Title: Zymomonas mobilis ZMO1700 Uncharacterized protein

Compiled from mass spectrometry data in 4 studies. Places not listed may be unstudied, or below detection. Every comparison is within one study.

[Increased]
oxygen exposure for 60 min vs anaerobic time zero, in Zymomonas mobilis ZM4 cultures in minimal glucose medium: 1.6× (n=3)
oxygen exposure for 120 min vs anaerobic time zero, in Zymomonas mobilis ZM4 cultures in minimal glucose medium: 1.6× (n=3)
cellobiose-adapted growth vs glucose growth, in cell pellets of Zymomonas mobilis ZM4 expressing Caulobacter crescentus glycosyl hydrolase GH3: 7.9× (n=3)
sucrose-adapted growth vs glucose growth, in cell pellets of Zymomonas mobilis ZM4 expressing Caulobacter crescentus glycosyl hydrolase GH3: 1.8× (n=3)
6 h vs first sample during ammonium-limited shift to N2 fixation, in anaerobic minimal-medium cultures of Zymomonas mobilis ZM4 grown on glucose: 2.3× (n=3)

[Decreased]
aerobic vs anaerobic growth, rich medium, growth phase, in Zymomonas mobilis ZM4 cells grown in rich medium with glucose: 2.3× (n=3)